Hmox1, Heme oxygenase 1 in Rattus norvegicus [P06762]

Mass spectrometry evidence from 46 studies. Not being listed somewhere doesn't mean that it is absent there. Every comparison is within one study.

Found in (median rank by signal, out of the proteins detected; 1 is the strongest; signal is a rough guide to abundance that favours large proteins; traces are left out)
NR8383 macrophages — rank 44 of 1300 (1 study)
NR8383 cells — rank 330 of 3700 (2 studies, 56 to 610)
spleen — rank 390 of 2600 (1 study)
PC12 cells — rank 610 of 3700 (2 studies, 350 to 860)
primary hepatocytes — rank 480 of 2200 (1 study)
cardiomyocyte-neuron co-culture — rank 700 of 2500 (1 study)
astrocytes — rank 1000 of 3700 (1 study)
cardiomyocytes — rank 1300 of 4000 (3 studies, 1200 to 2300)
Sertoli cells — rank 1400 of 4400 (1 study)
bone marrow mesenchymal stromal cells — rank 2300 of 7300 (1 study)
spermatocytes — rank 1800 of 4300 (1 study)
cardiac fibroblasts — rank 1700 of 2800 (1 study)
testis — rank 1800 of 3000 (4 studies, 1600 to 2300)
cortical neurons — rank 2400 of 4700 (1 study)
oligodendrocyte precursor cells — rank 2000 of 3400 (1 study)
spermatids — rank 2400 of 4200 (1 study)
liver — rank 2400 of 3900 (6 studies, 1100 to 2900)
cultured neuronal cells — rank 3200 of 6300 (1 study)
atrial cardiomyocytes — rank 2700 of 4400 (1 study)
lung — rank 3600 of 7600 (2 studies, 3100 to 4000)
kidney — rank 2900 of 5000 (2 studies, 840 to 5000)
heart primordium — rank 3600 of 7200 (1 study)
primitive heart tube — rank 4000 of 7100 (1 study)
left ventricle — rank 3700 of 5400 (1 study)
heart — rank 4200 of 6400 (3 studies, 2600 to 4600)
spinal cord — rank 4600 of 6700 (2 studies, 4200 to 5000)
INS-1E cells — rank 5900 of 10000 (1 study)

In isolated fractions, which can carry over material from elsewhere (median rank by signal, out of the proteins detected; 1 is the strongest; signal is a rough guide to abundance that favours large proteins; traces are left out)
NR8383 cells, culture medium — rank 160 of 780 (1 study)
liver, microsomes — rank 1200 of 5400 (1 study)

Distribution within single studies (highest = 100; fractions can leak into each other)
spleen 100, testis 10, liver 4, lung 3
angiotumoroids 100, microvascular fragment spheroids 92, tumor cell spheroids 45
fractions of INS-1E cells: membranes 100, whole 39, nucleus 24

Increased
angiotumoroids of primary rat breast tumor cells co-cultured with adipose-derived microvascular fragments in low-attachment culture vs spheroids of primary rat breast tumor cells grown in low-attachment culture | angiotumoroid (tumor cells plus microvascular fragments) vs tumor cell spheroid | 2.1-fold (n=4)
right cerebral cortex of adult rats | MCAO with 1 day reperfusion vs sham | 2.3-fold (n=4)
right cerebral cortex of adult rats | MCAO with 7 days reperfusion vs sham | 2.4-fold (n=4)
right cerebral cortex of adult rats | MCAO with 14 days reperfusion vs sham | 1.8-fold (n=4)
colonic epithelial cells isolated from male Wistar Munich rats | bile acid diet (1% w/w, 10 days) vs control diet | 1.7-fold (n=5)
left ventricular myocardium of adult male Sprague-Dawley rats | 4 h after 13.5 min ischemia-reperfusion vs early time point, without preconditioning | 2.1-fold (n=8)
hippocampus of young (1.5-month-old) male rats | NHE6 knockout vs wild type | 2-fold (n=7)
liver of adult female Wistar rats | pregnancy (day 18 of gestation) vs non-pregnant | 1.8-fold (n=7)
lung tissue of rats | 3 h after oleic acid vs before treatment | 3.4-fold (n=3)
lung tissue of rats | 6 h after oleic acid vs before treatment | 11-fold (n=3)
lung tissue of rats | 24 h after oleic acid vs before treatment | 9.5-fold (n=3)
neonatal rat ventricular myocytes in culture | Tbx18 transduction vs GFP transduction | 1.3-fold (n=5)
rat alveolar macrophage NR8383 cells | iE-DAP with CDX vs iE-DAP alone | 11-fold (n=4)
primary cells from DMBA-induced mammary tumours of female Wistar rats, expanded in culture | 3D spheroid culture vs 2D monolayer culture | 1.7-fold (n=5)
spinal cord of adult Sprague-Dawley rats | cryoapplication spinal cord injury site vs intact (15 h) | 8.9-fold (n=2)

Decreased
membrane-enriched fraction of rat L6 myoblast cell line differentiated into myotubes | 1 day of differentiation vs undifferentiated myoblasts | 1.5-fold (n=3)
membrane-enriched fraction of rat L6 myoblast cell line differentiated into myotubes | 3 days of differentiation vs undifferentiated myoblasts | 1.3-fold (n=3)
primary rat hepatocytes in culture | 2 µM tebufenpyrad (24 h) vs DMSO solvent control | 1.6-fold (n=3)

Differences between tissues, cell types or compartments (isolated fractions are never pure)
Rattus norvegicus | cardiac fibroblasts vs cardiomyocytes | 1.9-fold lower (n=3)
femoral bone tissue of rats | defect callus with scaffold vs contralateral bone, non-diabetic rats, 21 days | 1.5-fold lower (n=4)
Rattus norvegicus INS-1E cells | membrane fraction vs total lysate | 2-fold higher (n=3)